# Arabidopsis thaliana CRR42, Protein CHLORORESPIRATORY REDUCTION 42, chloroplastic

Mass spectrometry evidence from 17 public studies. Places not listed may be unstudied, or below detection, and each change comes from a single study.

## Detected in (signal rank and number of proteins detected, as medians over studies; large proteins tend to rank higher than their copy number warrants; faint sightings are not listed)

- whole plant; no. 2200 of 7300 (2 studies, 1900 to 2400)
- rosette; no. 2000 of 4600 (2 studies, 1700 to 2400)
- leaf; no. 2100 of 3300 (2 studies, 1700 to 2500)
- seedling; no. 2700 of 5000 (6 studies, 2200 to 4200)
- shoot; no. 2900 of 5200 (2 studies, 2700 to 3100)

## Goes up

- cold (5 °C, 7 days) in the dark vs 20 °C at standard light, both with dexamethasone [leaves of hydroponically grown Arabidopsis thaliana Col-0 wild-type plants]: 2.4-fold
- 24 h white light vs 0 h (etiolated) [whole seedlings of Arabidopsis thaliana Col-0 grown 3 days in the dark]: 8.9-fold (n=3)
- 48 h white light vs 0 h (etiolated) [whole seedlings of Arabidopsis thaliana Col-0 grown 3 days in the dark]: 18-fold (n=3)
- 72 h white light vs 0 h (etiolated) [whole seedlings of Arabidopsis thaliana Col-0 grown 3 days in the dark]: 18-fold (n=3)
- 96 h white light vs 0 h (etiolated) [whole seedlings of Arabidopsis thaliana Col-0 grown 3 days in the dark]: 19-fold (n=3)

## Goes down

- ciaf1-1 mutant vs wild type Col-0 [leaves of mature rosette of Arabidopsis thaliana]: 1.5-fold (n=2)
- pNHP1 line vs wild type [leaves of 28-day-old Arabidopsis thaliana plants]: 1.7-fold (n=3)
- pNHP2 line vs wild type [leaves of 28-day-old Arabidopsis thaliana plants]: 2.5-fold (n=3)
- 150 mM NaCl for 2 days vs untreated, in Col-0 [seedlings of Arabidopsis thaliana Col-0]: 4.4-fold (n=3)
- 150 mM NaCl for 2 days vs untreated, in bes1-D [seedlings of Arabidopsis thaliana bes1-D mutant]: 5.5-fold (n=3)